# Oryza sativa CPK19 (Calcium-dependent protein kinase 19)

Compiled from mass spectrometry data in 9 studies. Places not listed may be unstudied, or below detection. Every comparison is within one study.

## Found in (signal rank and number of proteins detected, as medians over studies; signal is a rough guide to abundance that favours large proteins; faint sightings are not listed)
• shoot | no. 700 of 4300 (1 study)
• shoot (Oryza sativa with Rhizoctonia solani) | no. 710 of 4300 (1 study)
• leaf | no. 1400 of 6800 (6 studies, 620 to 4000)
• leaf (Oryza sativa with Magnaporthe oryzae) | no. 930 of 2300 (1 study)
• seed | no. 1700 of 6000 (1 study)
• seedling | no. 1700 of 4200 (1 study)

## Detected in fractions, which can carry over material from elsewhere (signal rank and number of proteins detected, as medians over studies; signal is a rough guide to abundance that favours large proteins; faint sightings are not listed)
• leaf, plasma membrane | no. 75 of 2000 (1 study)
• shoot, extracellular vesicles | no. 140 of 3900 (1 study)
• shoot, extracellular vesicles (Oryza sativa with Rhizoctonia solani) | no. 150 of 3300 (1 study)
• leaf sheath, plasma membrane | no. 210 of 1900 (1 study)